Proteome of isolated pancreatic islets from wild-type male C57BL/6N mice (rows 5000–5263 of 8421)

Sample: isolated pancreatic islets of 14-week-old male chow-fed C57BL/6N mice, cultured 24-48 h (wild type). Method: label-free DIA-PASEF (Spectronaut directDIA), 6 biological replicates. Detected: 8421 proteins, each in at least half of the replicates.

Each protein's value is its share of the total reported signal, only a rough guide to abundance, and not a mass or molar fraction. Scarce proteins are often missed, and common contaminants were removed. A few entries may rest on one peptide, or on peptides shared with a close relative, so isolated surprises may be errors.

5000. Janus kinase and microtubule-interacting protein 1 (Jakmip1): 19 ppm
5001. Polypeptide N-acetylgalactosaminyltransferase 4 (Galnt4): 19 ppm
5002. DENN domain-containing protein 1A (Dennd1a): 19 ppm
5003. Membrane-associated phosphatidylinositol transfer protein 3 (Pitpnm3): 19 ppm
5004. WD repeat-containing protein 75 (Wdr75): 19 ppm
5005. Fructose-bisphosphate aldolase B (Aldob): 19 ppm
5006. Serpin A11 (Serpina11): 19 ppm
5007. Translation machinery-associated protein 16 (Tma16): 19 ppm
5008. Rho family-interacting cell polarization regulator 1 (Ripor1): 19 ppm
5009. Ribosomal protein S6 kinase beta-2 (Rps6kb2): 19 ppm
5010. Alpha-amylase 1 (Amy1): 19 ppm, detected in 4 of 6
5011. Protein FAM76B (Fam76b): 19 ppm, detected in 5 of 6
5012. Inhibitor of nuclear factor kappa-B kinase subunit alpha (Chuk): 19 ppm
5013. Ectonucleoside triphosphate diphosphohydrolase 5 (Entpd5): 19 ppm
5014. Progranulin (Grn): 19 ppm
5015. Complement C1q tumor necrosis factor-related protein 3 (C1qtnf3): 19 ppm
5016. N-terminal Xaa-Pro-Lys N-methyltransferase 1 (Ntmt1): 19 ppm
5017. Biogenesis of lysosome-related organelles complex 1 subunit 3 (Bloc1s3): 19 ppm
5018. Transmembrane protein 106A (Tmem106a): 19 ppm
5019. Galectin-8 (Lgals8): 19 ppm
5020. Deoxyhypusine synthase (Dhps): 19 ppm
5021. Transmembrane 7 superfamily member 3 (Tm7sf3): 19 ppm
5022. Mediator of RNA polymerase II transcription subunit 23 (Med23): 19 ppm
5023. N-acylethanolamine-hydrolyzing acid amidase (Naaa): 19 ppm
5024. Prostaglandin-H2 D-isomerase (Ptgds): 19 ppm, detected in 5 of 6
5025. Multiple PDZ domain protein (Mpdz): 19 ppm
5026. Calcium/calmodulin-dependent protein kinase type 1 (Camk1): 19 ppm
5027. SUN domain-containing protein 2 (Sun2): 19 ppm
5028. N-lysine methyltransferase SMYD2 (Smyd2): 19 ppm
5029. Carnosine N-methyltransferase (Carnmt1): 19 ppm
5030. G protein-coupled receptor kinase 5 (Grk5): 19 ppm
5031. Peroxisomal 2,4-dienoyl-CoA reductase [(3E)-enoyl-CoA-producing] (Decr2): 19 ppm
5032. Ubiquitin-like protein ATG12 (Atg12): 19 ppm
5033. Surfeit locus protein 6 (Surf6): 19 ppm
5034. TNF receptor-associated factor 3 (Traf3): 19 ppm
5035. Charged multivesicular body protein 3 (Chmp3): 19 ppm
5036. ADP-ribosylation factor-like protein 6-interacting protein 4 (Arl6ip4): 19 ppm
5037. Receptor-interacting serine/threonine-protein kinase 2 (Ripk2): 19 ppm
5038. Peroxisomal acyl-coenzyme A oxidase 3 (Acox3): 19 ppm
5039. Probable tRNA(His) guanylyltransferase (Thg1l): 19 ppm
5040. AP-3 complex subunit mu-2 (Ap3m2): 19 ppm
5041. Phosphopantothenoylcysteine decarboxylase (Ppcdc): 19 ppm
5042. Cilia- and flagella-associated protein 65 (Cfap65): 19 ppm, detected in 4 of 6
5043. Sodium/potassium-transporting ATPase subunit beta-3 (Atp1b3): 19 ppm
5044. SH3 domain-binding protein 4 (Sh3bp4): 19 ppm
5045. DNA-directed RNA polymerase II subunit RPB11 (Polr2j): 19 ppm
5046. Cilia- and flagella-associated protein 418 (Cfap418): 19 ppm
5047. E3 ubiquitin-protein ligase ARIH2 (Arih2): 19 ppm
5048. Bromodomain-containing protein 4 (Brd4): 19 ppm
5049. Ankyrin repeat and SAM domain-containing protein 4B (Anks4b): 19 ppm
5050. Aminopeptidase RNPEPL1 (Rnpepl1): 19 ppm
5051. Probable ATP-dependent RNA helicase DDX41 (Ddx41): 19 ppm
5052. Box C/D snoRNA protein 1 (Znhit6): 19 ppm
5053. Nitric oxide synthase-interacting protein (Nosip): 19 ppm
5054. Germinal-center associated nuclear protein (Mcm3ap): 19 ppm
5055. Golgi apparatus membrane protein TVP23 homolog B (Tvp23b): 19 ppm
5056. GATOR2 complex protein WDR24 (Wdr24): 19 ppm
5057. Cleavage stimulation factor subunit 2 tau variant (Cstf2t): 19 ppm
5058. Receptor-type tyrosine-protein phosphatase mu (Ptprm): 19 ppm
5059. G protein-coupled receptor kinase 3 (Grk3): 19 ppm
5060. Ubiquitin-fold modifier-conjugating enzyme 1 (Ufc1): 19 ppm
5061. N-terminal EF-hand calcium-binding protein 2 (Necab2): 19 ppm
5062. Protein GPR108 (Gpr108): 19 ppm
5063. FYVE, RhoGEF and PH domain-containing protein 4 (Fgd4): 19 ppm
5064. General transcription and DNA repair factor IIH helicase subunit XPD (Ercc2): 19 ppm
5065. N-acetyllactosaminide beta-1,3-N-acetylglucosaminyltransferase 3 (B3gnt3): 19 ppm
5066. Tropomyosin beta chain (Tpm2): 19 ppm
5067. Cadherin-13 (Cdh13): 19 ppm
5068. WW domain-binding protein 2 (Wbp2): 19 ppm
5069. Atrophin-1 (Atn1): 19 ppm, detected in 5 of 6
5070. Transcription elongation factor, mitochondrial (Tefm): 19 ppm
5071. Mitochondrial import receptor subunit TOM7 homolog (Tomm7): 19 ppm
5072. Transmembrane protein 135 (Tmem135): 19 ppm
5073. DNA replication licensing factor MCM5 (Mcm5): 19 ppm
5074. Protein MTSS 2 (Mtss2): 19 ppm
5075. Segment polarity protein dishevelled homolog DVL-2 (Dvl2): 19 ppm
5076. Neuronatin (Nnat): 19 ppm
5077. tRNA wybutosine-synthesizing protein 5 (Tyw5): 19 ppm
5078. V-set and immunoglobulin domain-containing protein 10 (Vsig10): 19 ppm
5079. Glutamate receptor ionotropic, NMDA 1 (Grin1): 19 ppm
5080. Coiled-coil domain-containing protein 127 (Ccdc127): 19 ppm
5081. Polynucleotide 5'-hydroxyl-kinase NOL9 (Nol9): 19 ppm
5082. Serine dehydratase-like (Sdsl): 19 ppm
5083. Complex I intermediate-associated protein 30, mitochondrial (Ndufaf1): 19 ppm
5084. UDP-N-acetylglucosamine transferase subunit ALG14 (Alg14): 19 ppm
5085. Alpha-globin transcription factor CP2 (Tfcp2): 19 ppm
5086. Krueppel-like factor 13 (Klf13): 19 ppm
5087. ATP-dependent RNA helicase DHX29 (Dhx29): 19 ppm
5088. Peroxisomal biogenesis factor 39 (Pex39): 19 ppm
5089. Transcription factor MafA (Mafa): 19 ppm, detected in 5 of 6
5090. Kinase suppressor of Ras 2 (Ksr2): 19 ppm
5091. GATOR1 complex protein NPRL3 (Nprl3): 19 ppm
5092. Large ribosomal subunit protein mL54 (Mrpl54): 19 ppm
5093. Signal transducer and activator of transcription 5A (Stat5a): 18 ppm
5094. Eukaryotic translation initiation factor 1A (Eif1a): 18 ppm
5095. Ran-binding protein 6 (Ranbp6): 18 ppm
5096. Interleukin-1 receptor-associated kinase 1 (Irak1): 18 ppm
5097. Pescadillo homolog (Pes1): 18 ppm
5098. General transcription factor 3C polypeptide 5 (Gtf3c5): 18 ppm
5099. Alpha-ketoglutarate-dependent dioxygenase FTO (Fto): 18 ppm
5100. MORF4 family-associated protein 1 (Mrfap1): 18 ppm
5101. Telomerase protein component 1 (Tep1): 18 ppm
5102. UbiA prenyltransferase domain-containing protein 1 (Ubiad1): 18 ppm
5103. F-box only protein 38 (Fbxo38): 18 ppm
5104. Homer protein homolog 2 (Homer2): 18 ppm
5105. Calcium-binding and coiled-coil domain-containing protein 1 (Calcoco1): 18 ppm
5106. Rhomboid-related protein 2 (Rhbdl2): 18 ppm
5107. Endonuclease G, mitochondrial (Endog): 18 ppm
5108. KxDL motif-containing protein 1 (Kxd1): 18 ppm
5109. Serine/threonine-protein kinase 16 (Stk16): 18 ppm
5110. Serine/threonine-protein kinase PAK 1 (Pak1): 18 ppm
5111. Pleckstrin homology domain-containing family H member 3 (Plekhh3): 18 ppm
5112. [F-actin]-monooxygenase MICAL2 (Mical2): 18 ppm
5113. Protein CLEC16A (Clec16a): 18 ppm
5114. WW domain-containing adapter protein with coiled-coil (Wac): 18 ppm
5115. Merlin (Nf2): 18 ppm
5116. Nucleosome assembly protein 1-like 5 (Nap1l5): 18 ppm
5117. Serine/threonine-protein kinase TAO3 (Taok3): 18 ppm
5118. RNA ligase 1 (Rlig1): 18 ppm
5119. Ras-related protein Rab-2B (Rab2b): 18 ppm
5120. GPI alpha-1,4-mannosyltransferase I, stabilizing subunit (Pigx): 18 ppm, detected in 4 of 6
5121. Probable ATP-dependent RNA helicase DDX56 (Ddx56): 18 ppm
5122. Dimethyladenosine transferase 1, mitochondrial (Tfb1m): 18 ppm
5123. Ras-related protein Rab-19 (Rab19): 18 ppm
5124. Membrane-bound transcription factor site-1 protease (Mbtps1): 18 ppm
5125. Alpha-1,6-mannosylglycoprotein 6-beta-N-acetylglucosaminyltransferase A (Mgat5): 18 ppm
5126. RNA polymerase-associated protein LEO1 (Leo1): 18 ppm
5127. Ras-related protein Rab-8B (Rab8b): 18 ppm
5128. Probable ATP-dependent RNA helicase DDX10 (Ddx10): 18 ppm
5129. Polypeptide N-acetylgalactosaminyltransferase 11 (Galnt11): 18 ppm
5130. Nonsense-mediated mRNA decay factor SMG7 (Smg7): 18 ppm
5131. Centrosomal protein of 85 kDa (Cep85): 18 ppm
5132. Dipeptidyl peptidase 8 (Dpp8): 18 ppm
5133. ATP-dependent RNA helicase DHX8 (Dhx8): 18 ppm
5134. Ribitol 5-phosphate transferase FKRP (Fkrp): 18 ppm
5135. Zinc finger protein-like 1 (Zfpl1): 18 ppm
5136. Anaphase-promoting complex subunit 13 (Anapc13): 18 ppm
5137. Thrombospondin-3 (Thbs3): 18 ppm
5138. Latexin (Lxn): 18 ppm
5139. LIM domain kinase 2 (Limk2): 18 ppm
5140. Neuronal pentraxin-1 (Nptx1): 18 ppm
5141. Beta-arrestin-2 (Arrb2): 18 ppm
5142. Nucleoporin NUP42 (Nup42): 18 ppm
5143. Leucine zipper protein 1 (Luzp1): 18 ppm
5144. Ral GTPase-activating protein subunit alpha-2 (Ralgapa2): 18 ppm
5145. Lactadherin (Mfge8): 18 ppm
5146. Insulin receptor (Insr): 18 ppm
5147. Dysbindin (Dtnbp1): 18 ppm
5148. Xylulose kinase (Xylb): 18 ppm
5149. Immunoglobulin superfamily member 1 (Igsf1): 18 ppm
5150. Ribosomal RNA processing protein 1 homolog A (Rrp1): 18 ppm
5151. Phospholipid phosphatase 1 (Plpp1): 18 ppm
5152. Phosphatidylinositol 5-phosphate 4-kinase type-2 beta (Pip4k2b): 18 ppm
5153. E3 ubiquitin-protein ligase UHRF2 (Uhrf2): 18 ppm
5154. E3 ubiquitin-protein ligase TRIM33 (Trim33): 18 ppm
5155. Cell surface glycoprotein MUC18 (Mcam): 18 ppm
5156. Transport and Golgi organization 2 homolog (Tango2): 18 ppm
5157. Tubulin polyglutamylase complex subunit 1 (Tpgs1): 18 ppm, detected in 4 of 6
5158. Actin nucleation-promoting factor WASL (Wasl): 18 ppm
5159. Glycerol kinase (Gk): 18 ppm
5160. General transcription factor 3C polypeptide 6 (Gtf3c6): 18 ppm
5161. Probable N-acetyltransferase 14 (Nat14): 18 ppm
5162. Histone chaperone ASF1A (Asf1a): 18 ppm
5163. BAR/IMD domain-containing adapter protein 2 (Baiap2): 18 ppm
5164. Rabenosyn-5 (Rbsn): 18 ppm
5165. Tumor necrosis factor receptor superfamily member 11B (Tnfrsf11b): 18 ppm
5166. GA-binding protein alpha chain (Gabpa): 18 ppm
5167. POU domain, class 2, transcription factor 1 (Pou2f1): 18 ppm
5168. H(+)/Cl(-) exchange transporter 3 (Clcn3): 18 ppm
5169. RNA-binding protein 4 (Rbm4): 18 ppm
5170. Prolyl endopeptidase FAP (Fap): 18 ppm
5171. Protein argonaute-4 (Ago4): 18 ppm, detected in 5 of 6
5172. Stromal interaction molecule 2 (Stim2): 18 ppm
5173. Cyclin-dependent kinase 9 (Cdk9): 18 ppm
5174. Intermembrane lipid transfer protein VPS13B (Vps13b): 18 ppm
5175. Sharpin (Sharpin): 18 ppm
5176. Trafficking protein particle complex subunit 2 (Trappc2): 18 ppm
5177. Zinc finger protein ZPR1 (Zpr1): 18 ppm
5178. Interferon regulatory factor 3 (Irf3): 18 ppm
5179. Serine/threonine-protein kinase WNK2 (Wnk2): 18 ppm
5180. Homeobox protein Nkx-6.1 (Nkx6-1): 18 ppm
5181. tRNA (guanine(10)-N(2))-methyltransferase TRMT11 (Trmt11): 18 ppm
5182. Polyphosphoinositide phosphatase (Fig4): 18 ppm
5183. IgE-binding protein (Iap): 18 ppm
5184. Acyl-coenzyme A diphosphatase NUDT19 (Nudt19): 18 ppm
5185. Immunoglobulin-like domain-containing receptor 1 (Ildr1): 18 ppm
5186. V-type proton ATPase 16 kDa proteolipid subunit c (Atp6v0c): 18 ppm
5187. BRCA1-associated protein (Brap): 18 ppm
5188. AP-5 complex subunit zeta-1 (Ap5z1): 18 ppm
5189. Zinc finger CCCH domain-containing protein 10 (Zc3h10): 18 ppm
5190. RING finger protein 145 (Rnf145): 18 ppm
5191. Dol-P-Man:Man(7)GlcNAc(2)-PP-Dol alpha-1,6-mannosyltransferase (Alg12): 18 ppm
5192. Probable phospholipid-transporting ATPase IIB (Atp9b): 18 ppm
5193. Calmodulin regulator protein PCP4 (Pcp4): 18 ppm
5194. Solute carrier family 41 member 3 (Slc41a3): 18 ppm
5195. Exosome complex component RRP45 (Exosc9): 18 ppm
5196. Serine/threonine-protein kinase PAK 4 (Pak4): 18 ppm
5197. Threonine--tRNA ligase 2, cytoplasmic (Tars3): 18 ppm
5198. Type 2 lactosamine alpha-2,3-sialyltransferase (St3gal6): 18 ppm
5199. NAD-dependent protein deacetylase sirtuin-3 (Sirt3): 18 ppm
5200. Keratinocyte-associated transmembrane protein 2 (Kct2): 18 ppm
5201. ARF GTPase-activating protein GIT2 (Git2): 18 ppm
5202. Mitochondrial thiamine pyrophosphate carrier (Slc25a19): 18 ppm
5203. Small glutamine-rich tetratricopeptide repeat-containing protein beta (Sgtb): 18 ppm
5204. Mitofusin-1 (Mfn1): 18 ppm
5205. Zinc finger CCHC domain-containing protein 8 (Zcchc8): 18 ppm
5206. Core-binding factor subunit beta (Cbfb): 18 ppm
5207. Fibrillin-1 (Fbn1): 18 ppm
5208. Protein BUD31 homolog (Bud31): 18 ppm
5209. sn-1-specific diacylglycerol lipase ABHD11 (Abhd11): 18 ppm
5210. Xyloside xylosyltransferase 1 (Xxylt1): 18 ppm
5211. Proteasome assembly chaperone 2 (Psmg2): 18 ppm
5212. Rhomboid domain-containing protein 2 (Rhbdd2): 18 ppm, detected in 5 of 6
5213. ER degradation-enhancing alpha-mannosidase-like protein 2 (Edem2): 18 ppm
5214. Ubiquitin-conjugating enzyme E2 Q2 (Ube2q2): 18 ppm
5215. UDP-N-acetylglucosamine transporter (Slc35a3): 18 ppm
5216. Cytochrome P450 2D11 (Cyp2d11): 18 ppm
5217. RNA binding protein fox-1 homolog 2 (Rbfox2): 18 ppm
5218. Histone PARylation factor 1 (Hpf1): 18 ppm
5219. Ribitol-5-phosphate xylosyltransferase 1 (Rxylt1): 18 ppm, detected in 5 of 6
5220. Band 4.1-like protein 4B (Epb41l4b): 18 ppm
5221. Gasdermin-D (Gsdmd): 18 ppm
5222. FMR1-interacting protein NUFIP2 (Nufip2): 18 ppm
5223. Disks large homolog 3 (Dlg3): 18 ppm
5224. Nucleolar protein 12 (Nol12): 18 ppm, detected in 5 of 6
5225. Splicing factor, arginine/serine-rich 19 (Scaf1): 18 ppm
5226. Kallikrein-1 (Klk1): 18 ppm, detected in 5 of 6
5227. Nck-associated protein 1-like (Nckap1l): 18 ppm, detected in 4 of 6
5228. E3 ubiquitin-protein ligase Itchy (Itch): 18 ppm
5229. WD repeat, SAM and U-box domain-containing protein 1 (Wdsub1): 18 ppm
5230. FXYD domain-containing ion transport regulator 3 (Fxyd3): 18 ppm
5231. Carboxy-terminal domain RNA polymerase II polypeptide A small phosphatase 1 (Ctdsp1): 18 ppm
5232. Zinc finger C2HC domain-containing protein 1A (Zc2hc1a): 18 ppm
5233. Protein-tyrosine sulfotransferase 2 (Tpst2): 18 ppm
5234. Serine/threonine-protein kinase BRSK2 (Brsk2): 18 ppm
5235. Choline-phosphate cytidylyltransferase B (Pcyt1b): 18 ppm
5236. Tubulin-specific chaperone C (Tbcc): 18 ppm
5237. Inhibitor of nuclear factor kappa-B kinase subunit beta (Ikbkb): 18 ppm
5238. Ubiquitin-like protein ISG15 (Isg15): 18 ppm
5239. Ubiquitin thioesterase OTUB2 (Otub2): 18 ppm
5240. Ubiquitin carboxyl-terminal hydrolase MINDY-3 (Mindy3): 18 ppm
5241. N-acetylneuraminate (7)9-O-acetyltransferase (Casd1): 18 ppm
5242. HEPACAM family member 2 (Hepacam2): 18 ppm
5243. Ribonucleoside-diphosphate reductase subunit M2 B (Rrm2b): 18 ppm
5244. Nocturnin (Noct): 18 ppm
5245. Probable ATP-dependent RNA helicase DHX40 (Dhx40): 18 ppm
5246. NF-kappa-B inhibitor-interacting Ras-like protein 2 (Nkiras2): 18 ppm
5247. Protein O-mannosyl-transferase TMEM260 (Tmem260): 18 ppm
5248. Notchless protein homolog 1 (Nle1): 18 ppm
5249. Peroxisome biogenesis factor 10 (Pex10): 18 ppm
5250. CMP-N-acetylneuraminate-beta-1,4-galactoside alpha-2,3-sialyltransferase (St3gal3): 18 ppm
5251. Transcriptional repressor protein YY1 (Yy1): 18 ppm
5252. Max-like protein X (Mlx): 18 ppm
5253. ATP-dependent RNA helicase DDX55 (Ddx55): 17 ppm
5254. Proteasome assembly chaperone 1 (Psmg1): 17 ppm
5255. Protein phosphatase Slingshot homolog 1 (Ssh1): 17 ppm
5256. RNA demethylase ALKBH5 (Alkbh5): 17 ppm
5257. Transmembrane protein 50B (Tmem50b): 17 ppm
5258. U6 snRNA-associated Sm-like protein LSm5 (Lsm5): 17 ppm
5259. Solute carrier family 12 member 2 (Slc12a2): 17 ppm
5260. Surfeit locus protein 2 (Surf2): 17 ppm
5261. Zinc finger MYM-type protein 4 (Zmym4): 17 ppm
5262. RAC-alpha serine/threonine-protein kinase (Akt1): 17 ppm
5263. Nuclear receptor subfamily 2 group F member 6 (Nr2f6): 17 ppm